# Rattus norvegicus Proline dehydrogenase (Prodh1)

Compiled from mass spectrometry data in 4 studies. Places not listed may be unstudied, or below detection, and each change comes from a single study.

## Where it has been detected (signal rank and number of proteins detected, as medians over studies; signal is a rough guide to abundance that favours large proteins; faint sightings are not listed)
- right ventricle [rank 1100 of 5300 (1 study)]
- left ventricle [rank 1300 of 5400 (1 study)]
- left atrium [rank 1600 of 5600 (1 study)]
- right atrium [rank 1600 of 5700 (1 study)]
- heart left ventricle [rank 2100 of 3300 (2 studies, 2000 to 2200)]
- heart primordium [rank 4400 of 7200 (1 study)]
- primitive heart tube [rank 4600 of 7100 (1 study)]

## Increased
- ischemic preconditioning vs no preconditioning, 4 h after reperfusion from 13.5 min ischemia, in left ventricular myocardium of adult male Sprague-Dawley rats: 2× (n=8)

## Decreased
- 4 h after 13.5 min ischemia-reperfusion vs early time point, without preconditioning, in left ventricular myocardium of adult male Sprague-Dawley rats: 1.5× (n=8)

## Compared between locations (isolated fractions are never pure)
- left atrium vs left ventricle, in heart tissue of rats: 1.6× lower (n=3)
- right atrium vs right ventricle, in heart tissue of rats: 2× lower (n=3)